Trypanosoma cruzi Isovaleryl-coA dehydrogenase (TCDM_08009)

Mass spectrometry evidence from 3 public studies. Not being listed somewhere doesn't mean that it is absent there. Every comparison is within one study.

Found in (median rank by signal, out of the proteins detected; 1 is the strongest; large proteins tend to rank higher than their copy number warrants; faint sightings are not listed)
- cultured cells (Trypanosoma cruzi with Rattus norvegicus): #290 of 3100 (1 study)
- cultured cells: #690 of 3200 (3 studies, 540 to 740)
- cultured cells: #920 of 1900 (1 study)

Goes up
- Trypanosoma cruzi Sylvio X10 amastigotes purified from infected H9-C2 cardiomyocyte cultures vs Trypanosoma cruzi Sylvio X10 epimastigotes from axenic culture; amastigotes vs epimastigotes: 2.6-fold (n=4)
- Trypanosoma cruzi Sylvio X10 cell culture-derived trypomastigotes from infected H9-C2 cardiomyocyte cultures vs Trypanosoma cruzi Sylvio X10 epimastigotes from axenic culture; cell-derived trypomastigotes vs epimastigotes: 2.2-fold (n=4)